# rpmA (50S ribosomal protein L27) in Rhizobium favelukesii

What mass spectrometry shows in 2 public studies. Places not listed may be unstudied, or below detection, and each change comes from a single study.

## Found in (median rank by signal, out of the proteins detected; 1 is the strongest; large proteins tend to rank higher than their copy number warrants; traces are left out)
* cultured cells | rank 210 of 3300 (1 study)

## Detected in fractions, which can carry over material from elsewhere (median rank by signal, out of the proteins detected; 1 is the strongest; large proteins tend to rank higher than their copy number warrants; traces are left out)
* cultured cells, membranes | rank 240 of 2800 (1 study)
* cultured cells, cytosol | rank 330 of 1800 (1 study)